Title: Frmd4a (FERM domain-containing protein 4A) in Mus musculus

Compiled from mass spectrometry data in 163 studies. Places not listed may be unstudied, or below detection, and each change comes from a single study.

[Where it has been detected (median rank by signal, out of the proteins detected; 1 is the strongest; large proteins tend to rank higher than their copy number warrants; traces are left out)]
- IMG microglial cells | no. 1000 of 8100 (1 study)
- mast cells | no. 1300 of 6600 (1 study)
- cortical neurons (Mus musculus with West Nile virus) | no. 1200 of 4800 (1 study)
- reticulocytes | no. 1100 of 2500 (1 study)
- cortical neurons | no. 1700 of 5800 (6 studies, 1000 to 2400)
- spinal cord neural stem cells | no. 1800 of 5400 (1 study)
- liver sinusoidal endothelial cells | no. 2000 of 6500 (1 study)
- embryo head | no. 2200 of 7400 (1 study)
- primary neurons | no. 2700 of 9200 (1 study)
- Neuro-2a cells | no. 2400 of 6900 (3 studies, 2000 to 3200)
- pericytes | no. 2100 of 5000 (1 study)
- B16-F10 cells | no. 2600 of 7400 (1 study)
- hippocampal neurons | no. 2700 of 7300 (2 studies, 2500 to 2900)
- thalamus | no. 3000 of 8800 (1 study)
- peritoneal mast cells | no. 2200 of 4700 (1 study)
- cultured hippocampal neurons | no. 2200 of 4400 (1 study)
- heart | no. 2600 of 5900 (3 studies, 2000 to 2600)
- E0771 cells | no. 2700 of 6000 (1 study)
- striatum | no. 3100 of 7800 (3 studies, 2300 to 4900)
- retina | no. 2700 of 5900 (4 studies, 2300 to 4900)
- microglia | no. 2900 of 6300 (7 studies, 2000 to 5000)
- cerebral cortex | no. 3000 of 6500 (6 studies, 1400 to 4500)
- glomerular endothelial cells | no. 2400 of 4000 (1 study)
- mixed forebrain culture | no. 2200 of 3300 (1 study)
- cultured microglia | no. 3200 of 7000 (1 study)
- fibroblasts | no. 3400 of 7900 (1 study)
- inhibitory forebrain neurons | no. 2400 of 3800 (1 study)
- olfactory bulb | no. 2800 of 5200 (2 studies, 2500 to 3200)
- hippocampus | no. 3300 of 6700 (8 studies, middle half 2800 to 4200)
- NIH-3T3 cells | no. 3200 of 6200 (4 studies, 480 to 4500)
- dorsal root ganglion | no. 3800 of 8800 (2 studies, 3000 to 4600)
- alveolar macrophages | no. 2600 of 4000 (1 study)
- embryonic fibroblasts | no. 3300 of 6700 (13 studies, middle half 2800 to 4200)
- hypothalamus | no. 3300 of 6600 (2 studies, 1900 to 4700)
- spleen | no. 3400 of 6800 (2 studies, 3300 to 3500)
- LLC cells | no. 3200 of 5500 (1 study)
- cortico-hippocampal neurons | no. 2600 of 3800 (1 study)
- brain | no. 3300 of 6000 (19 studies, middle half 2400 to 3900)
- embryonic cerebral cortex | no. 3400 of 6200 (2 studies, 2900 to 3900)
- cancer-associated fibroblasts | no. 3300 of 5500 (1 study)
- ML-1 cells | no. 3700 of 7000 (1 study)
- primary myoblasts | no. 3400 of 6000 (1 study)
- lung adenocarcinoma cells | no. 3400 of 5500 (1 study)
- muscle stem cells | no. 3800 of 6900 (1 study)
- NSC-34 cells | no. 3700 of 6300 (1 study)
- prefrontal cortex | no. 3800 of 6300 (2 studies, 3300 to 4200)
- C2C12 cells | no. 4100 of 7200 (1 study)
- cerebellum | no. 3900 of 6700 (2 studies, 3600 to 4300)
- glomerulus | no. 4100 of 7400 (2 studies, 2700 to 5600)
- Hepa 1-6 cells | no. 4300 of 7800 (1 study)
- somites | no. 4300 of 7500 (1 study)
- lung | no. 4000 of 6600 (11 studies, middle half 2900 to 4600)
- neocortex | no. 3500 of 5100 (1 study)
- lung tumor | no. 3700 of 5500 (1 study)
- anterior presomitic mesoderm | no. 4300 of 7500 (1 study)
- cortical astrocytes | no. 4000 of 6500 (1 study)
- podocytes | no. 4400 of 7400 (1 study)
- sciatic nerve | no. 4300 of 7000 (3 studies, 4200 to 4700)
- glomeruli | no. 5200 of 9700 (1 study)
- posterior presomitic mesoderm | no. 4600 of 7400 (1 study)
- tenocytes | no. 4200 of 6200 (1 study)
- bone marrow-derived macrophages | no. 4400 of 6500 (3 studies, 4300 to 5000)
- hepatoma cells | no. 5000 of 8600 (1 study)
- cardiac outflow tract | no. 4300 of 6200 (1 study)
- spinal cord stem cell cultures | no. 4800 of 7700 (1 study)
- pancreatic cancer cells | no. 4700 of 7100 (1 study)
- liver | no. 4600 of 6900 (6 studies, 2600 to 5900)
- kidney | no. 5400 of 9400 (2 studies, 4600 to 6200)
- blood progenitor cells | no. 5200 of 8300 (1 study)
- spinal cord macrophages | no. 5600 of 8400 (1 study)
- MIN6 cells | no. 5600 of 8300 (1 study)
- colon | no. 6100 of 8800 (1 study)
- kidney glomerulus | no. 6100 of 8800 (1 study)

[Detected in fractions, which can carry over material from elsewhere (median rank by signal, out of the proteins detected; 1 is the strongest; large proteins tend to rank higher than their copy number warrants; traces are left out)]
- brain endothelial cells, extracellular vesicles | no. 350 of 4900 (1 study)
- cerebral cortex, synaptoneurosomes | no. 2500 of 8600 (1 study)

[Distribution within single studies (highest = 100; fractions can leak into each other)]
- microglia 100, cultured microglia 73, BV-2 cells 4
- brain 100, liver 47, kidney 35
- fractions of 4T1 cells: small extracellular vesicles 100, motile vesicles 58, blebbisomes 41, 2800 g pellet 33, down to large extracellular vesicles 22

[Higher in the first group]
- decellularized extracellular matrix of colon from mice; DSS colitis day 80 vs healthy: 1.7-fold (n=5)
- immortalized mouse macrophages with CRISPR MARCKS knockout; LPS (24 h) vs untreated, in MARCKS knockout cells: 2.3-fold (n=3)
- intestinal epithelial cells isolated from the colon of mice; wild-type Citrobacter rodentium infection vs uninfected: 1.5-fold (n=2)
- macrophages differentiated in culture from mouse Hoxb8 progenitors with M-CSF; poly(I:C) (10 µg/ml, 24 h) vs untrained: 3.6-fold (n=4)
- cultured primary mouse mast cells; IL-4 vs untreated: 1.7-fold (n=4)
- cultured primary mouse mast cells; IgE and IL-4 vs untreated: 2-fold (n=4)

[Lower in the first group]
- brain of C57BL/6J mice; 4 weeks vs 1 week of age: 3-fold (n=9)
- C2C12 mouse myotubes; sorafenib vs DMSO: 3.9-fold (n=3)
- cultured dorsal root ganglion explants of adult wild-type mice; oxaliplatin (50 uM, 48 h) vs vehicle: 1.5-fold (n=4)
- mouse embryonic fibroblasts and early iPSC colonies during reprogramming with Yamanaka factors; day 3 vs day 0 of reprogramming, wild-type: 1.7-fold (n=3)
- mouse embryonic fibroblasts and early iPSC colonies during reprogramming with Yamanaka factors; day 3 vs day 0 of reprogramming, CYLD-deficient: 1.7-fold (n=3)
- mouse Hepa1-6 hepatoma cells; 6-AN/Cys@ZIF-8 (24 h) vs untreated: 2.1-fold (n=4)
- cultured primary mouse mast cells; IgE and IL-33 vs untreated: 1.8-fold (n=4)
- CD11b-positive microglia isolated from cerebrum of mice; APP NL-G-F knock-in vs wild type, 12 months old: 2.1-fold (n=3)
- primary hepatocytes isolated from liver of adult male C57BL/6NTac mice and 2D-cultured vs liver of adult male C57BL/6NTac mice; 24 h 2D culture of primary hepatocytes vs whole liver: quantified only in Liver (n=8)
- RAW264.7-Dox-Cas9 mouse macrophage cells with Cas9 induced by doxycycline; LPS vs untreated, in ROSA control knockout cells: 5.1-fold (n=3)

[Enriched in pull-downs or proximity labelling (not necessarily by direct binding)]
- affinity pull-downs from cultured mouse cells; TUBA4A pull-down vs GFP alone: 2-fold (n=8)
- streptavidin pull-downs of biotinylated proteins from mouse im-PSC-C2 pancreatic fibroblasts; BirA*-LPP proximity labelling vs BirA* alone: quantified only in LPP bait (n=3)
- streptavidin pull-downs of biotinylated proteins from mouse im-PSC-C2 pancreatic fibroblasts; BirA*-TRIP6 proximity labelling vs BirA* alone: quantified only in TRIP6 bait (n=3)

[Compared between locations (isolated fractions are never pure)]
- extracellular vesicles from mouse 4T1 breast cancer cells; MoVes vs large EVs: 2.1-fold higher (n=3)
- Mus musculus; brain capillary fraction vs whole brain lysate: 1.5-fold lower (n=4)
- Mus musculus; kidney vs brain: 2.9-fold lower (n=2)
- Mus musculus; liver vs brain: 2.1-fold lower (n=2)
- Mus musculus nuclear extract; lung vs liver, ZT7: 2-fold higher (n=3)
- Mus musculus nuclear extract; lung vs liver, ZT10: 4.3-fold higher (n=3)
- Mus musculus; mesangial cells vs endothelial cells: quantified only in endothelial (n=5)
- mouse neural stem cells; nucleus vs whole cell input: 1.7-fold lower (n=4)
- mouse neural stem cells; nucleus vs cytosol: 1.7-fold lower (n=4)
- Mus musculus; sorted mast cells vs total peritoneal exudate cells: 7-fold higher (n=6)
- Mus musculus; podocytes vs endothelial cells: quantified only in endothelial (n=5)

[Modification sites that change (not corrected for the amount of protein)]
- S359 phosphorylation (Q8BIE6): cultured hippocampal neurons from mouse embryos (DIV21); high KCl (56 mM, 5 min) vs low KCl (5.6 mM, 5 min): 1.7-fold higher (n=4)
- S362 phosphorylation (Q8BIE6): cultured hippocampal neurons from mouse embryos (DIV21); high KCl (56 mM, 5 min) vs low KCl (5.6 mM, 5 min): 1.7-fold higher (n=4)
- S590 phosphorylation (Q8BIE6): mouse NMuMG mammary epithelial cells stably expressing the indicated construct; Fgfr2 lacking exon 18 overexpression vs GFP: 3.6-fold higher (n=4)
- S590 phosphorylation (Q8BIE6): mouse NMuMG mammary epithelial cells stably expressing the indicated construct; Fgfr2 lacking exon 18 vs full-length Fgfr2: 2.9-fold higher (n=4)
- S590 phosphorylation (Q8BIE6): mouse NMuMG mammary epithelial cells stably expressing the indicated construct; Fgfr2 lacking exon 18 fused to Bicc1 vs full-length Fgfr2 fused to Bicc1: 2.1-fold higher (n=3)
- S590 phosphorylation (Q8BIE6): isolated pancreatic islets of mice; norepinephrine (30 min) vs untreated: 1.3-fold higher (n=3)
- S666 phosphorylation (Q8BIE6): cortex of 4-6 week-old mice; TrkC D240A;D242A knock-in vs wild type: 1.6-fold lower (n=4)
- S666 phosphorylation (Q8BIE6): mouse NMuMG mammary epithelial cells stably expressing the indicated construct; Fgfr2 lacking exon 18 overexpression vs GFP: 2.6-fold higher (n=4)
- S666 phosphorylation (Q8BIE6): mouse NMuMG mammary epithelial cells stably expressing the indicated construct; Fgfr2 lacking exon 18 vs full-length Fgfr2: 2.2-fold higher (n=4)
- S666 phosphorylation (Q8BIE6): mouse NMuMG mammary epithelial cells stably expressing the indicated construct; Fgfr2 lacking exon 18 fused to Bicc1 vs full-length Fgfr2 fused to Bicc1: 1.9-fold higher (n=3)
- S675 phosphorylation (Q8BIE6): mouse Ba/F3 pro-B cells expressing JAK2; EPO vs untreated, wild-type JAK2: 1.8-fold lower (n=4)
- S675 and/or S679 phosphorylation (Q8BIE6): brain (anterior left hemisphere) of mice; P301S (PS19) tauopathy model vs wild type: 1.9-fold higher (n=4)
- S679 phosphorylation (Q8BIE6): mouse 3T3-L1 adipocytes differentiated in culture; chronic insulin vs untreated, both insulin-stimulated: 2-fold higher (n=4)
- S679 phosphorylation (Q8BIE6): mouse 3T3-L1 adipocytes differentiated in culture; TNF vs untreated, both insulin-stimulated: 2.6-fold higher (n=4)
- S679 phosphorylation (Q8BIE6): mouse 3T3-L1 adipocytes differentiated in culture; TNF vs untreated, both unstimulated: 2.5-fold higher (n=4)
- S679 phosphorylation (Q8BIE6): ULK1/ULK2 double knockout mouse embryonic fibroblasts; HBSS starvation (1 h) vs fed DMEM, in ULK1-re-expressing cells: 1.6-fold higher (n=5)
- S679 phosphorylation (Q8BIE6): mouse embryonic stem cells (E14TG2a) differentiated towards epiblast-like cells; 72 h of epiblast-like cell induction vs untreated: 8.8-fold lower (n=4)
- S679 phosphorylation (Q8BIE6): cultured hippocampal neurons from mouse embryos (DIV21); high KCl (56 mM, 5 min) vs low KCl (5.6 mM, 5 min): 1.5-fold lower (n=4)
- S679 phosphorylation (Q8BIE6): mouse NMuMG mammary epithelial cells stably expressing the indicated construct; Fgfr2 lacking exon 18 overexpression vs GFP: 2.1-fold higher (n=4)
- S679 phosphorylation (Q8BIE6): mouse NMuMG mammary epithelial cells stably expressing the indicated construct; Fgfr2 lacking exon 18 vs full-length Fgfr2: 1.8-fold higher (n=4)
- S679 phosphorylation (Q8BIE6): mouse NMuMG mammary epithelial cells stably expressing the indicated construct; Fgfr2 lacking exon 18 fused to Bicc1 vs full-length Fgfr2 fused to Bicc1: 1.8-fold higher (n=3)
- S696 phosphorylation (Q8BIE6): mouse 3T3-L1 adipocytes differentiated in culture; insulin (100 nM, 10 min) vs no insulin, in TNF-treated cells: 1.5-fold higher (n=4)
- S696 phosphorylation (Q8BIE6): mouse 3T3-L1 adipocytes differentiated in culture; insulin (100 nM, 10 min) vs no insulin, in MPQ-treated cells: 1.8-fold higher (n=4)
- S696 phosphorylation (Q8BIE6): mouse 3T3-L1 adipocytes differentiated in culture; chronic insulin vs untreated, both insulin-stimulated: 1.8-fold higher (n=4)
- S696 phosphorylation (Q8BIE6): mouse 3T3-L1 adipocytes differentiated in culture; TNF vs untreated, both insulin-stimulated: 2.1-fold higher (n=4)
- S696 phosphorylation (Q8BIE6): mouse 3T3-L1 adipocytes differentiated in culture; TNF vs untreated, both unstimulated: 1.8-fold higher (n=4)
- S696 phosphorylation (Q8BIE6): mouse embryonic stem cells (E14TG2a) differentiated towards epiblast-like cells; 72 h of epiblast-like cell induction vs untreated: 7.4-fold lower (n=4)
- S696 phosphorylation (Q8BIE6): mouse NIH3T3 cell clones stably expressing human Erk1; day 3 vs day 1 after plating, Erk1 R84H: 2.8-fold lower (n=3)
- S696 phosphorylation (Q8BIE6): mouse NIH3T3 cell clones stably expressing human Erk1; BVD-523 vs no inhibitor, Erk1 R84S, day 3: 2.8-fold lower (n=3)
- S699 phosphorylation (Q8BIE6): Erk1-knockout, Erk2-null mouse embryonic stem cells expressing analogue-sensitive Erk2 Q103A and inducible cRAF-ErT2; 4OHT induction of cRAF-ErT2 (2 h) vs non-induced, both with DMSO: 2.9-fold higher (n=3)
- S699 phosphorylation (Q8BIE6): Erk1-knockout, Erk2-null mouse embryonic stem cells expressing analogue-sensitive Erk2 Q103A and inducible cRAF-ErT2; 1-NM-PP1 vs DMSO pretreatment, both with 4OHT induction: 3.1-fold lower (n=3)
- S785 phosphorylation (Q8BIE6): mouse embryonic stem cells (E14TG2a) differentiated towards epiblast-like cells; 72 h of epiblast-like cell induction vs untreated: 5-fold lower (n=4)
- S785 phosphorylation (Q8BIE6): mouse NIH3T3 cell clones stably expressing human Erk1; day 3 vs day 1 after plating, Erk1 R84H: 3.7-fold lower (n=3)
- S785 phosphorylation (Q8BIE6): mouse NMuMG mammary epithelial cells stably expressing the indicated construct; full-length Fgfr2 overexpression vs GFP: 1.7-fold higher (n=4)
- S785 phosphorylation (Q8BIE6): mouse NMuMG mammary epithelial cells stably expressing the indicated construct; Fgfr2 lacking exon 18 overexpression vs GFP: 2.9-fold higher (n=4)
- S785 phosphorylation (Q8BIE6): mouse NMuMG mammary epithelial cells stably expressing the indicated construct; Fgfr2 lacking exon 18 vs full-length Fgfr2: 1.6-fold higher (n=4)
- T659 phosphorylation (Q8BIE6): mouse NMuMG mammary epithelial cells stably expressing the indicated construct; Fgfr2 lacking exon 18 overexpression vs GFP: 2.7-fold higher (n=4)
- T659 phosphorylation (Q8BIE6): mouse NMuMG mammary epithelial cells stably expressing the indicated construct; Fgfr2 lacking exon 18 vs full-length Fgfr2: 1.9-fold higher (n=4)
- T659 phosphorylation (Q8BIE6): mouse NMuMG mammary epithelial cells stably expressing the indicated construct; Fgfr2 lacking exon 18 fused to Bicc1 vs full-length Fgfr2 fused to Bicc1: 2-fold higher (n=3)
- T878 phosphorylation (Q8BIE6): cortex of 4-6 week-old mice; TrkC D240A;D242A knock-in vs wild type: 1.3-fold higher (n=4)
- Y819 phosphotyrosine (Q8BIE6): mouse NMuMG mammary epithelial cells stably expressing the indicated construct; Fgfr2 lacking exon 18 vs full-length Fgfr2: 3-fold higher (n=3)
- Y843 phosphotyrosine (Q8BIE6): mouse NMuMG mammary epithelial cells stably expressing the indicated construct; Fgfr2 lacking exon 18 vs full-length Fgfr2: 2.1-fold lower (n=3)